# PF3D7_0906200, Uncharacterized protein in Plasmodium falciparum

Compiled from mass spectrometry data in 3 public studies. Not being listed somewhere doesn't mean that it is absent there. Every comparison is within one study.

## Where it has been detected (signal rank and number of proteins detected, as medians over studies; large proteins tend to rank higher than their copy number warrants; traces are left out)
- gametocytes — rank 1600 of 4300 (1 study)
- cultured cells — rank 2200 of 3800 (2 studies, 2100 to 2200)
- asexual blood stage (Plasmodium falciparum with Homo sapiens) — rank 3600 of 5900 (1 study)